Pi3K92E, PI-3 kinase in Drosophila melanogaster

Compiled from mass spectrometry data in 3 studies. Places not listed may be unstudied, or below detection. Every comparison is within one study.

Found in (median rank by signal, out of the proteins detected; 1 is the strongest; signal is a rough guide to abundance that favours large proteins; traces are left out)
S2R+ cells | rank 860 of 4200 (1 study)
prepupa | rank 3900 of 6900 (1 study)

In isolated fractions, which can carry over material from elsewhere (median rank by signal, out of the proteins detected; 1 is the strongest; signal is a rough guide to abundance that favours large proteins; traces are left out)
L2-4 cells, final pellet | rank 910 of 3300 (1 study)